**CLU (Clusterin) in Oryctolagus cuniculus [Q9XSC5]**

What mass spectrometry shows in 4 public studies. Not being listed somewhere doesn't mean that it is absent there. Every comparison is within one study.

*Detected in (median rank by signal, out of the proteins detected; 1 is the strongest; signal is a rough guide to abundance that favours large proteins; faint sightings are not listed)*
* seminal plasma	#28 of 460 (1 study)
* adipose-derived mesenchymal stem cells	#530 of 1800 (1 study)
* heart left ventricle	#1800 of 4300 (1 study)

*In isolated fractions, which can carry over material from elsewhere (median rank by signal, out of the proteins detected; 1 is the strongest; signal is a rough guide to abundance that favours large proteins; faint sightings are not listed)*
* sperm, membranes	#13 of 680 (1 study)

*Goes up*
* 6 weeks after Schistosoma japonicum infection vs before infection — serum of New Zealand rabbits depleted of albumin and IgG — 5.9-fold (n=3, technical repeats)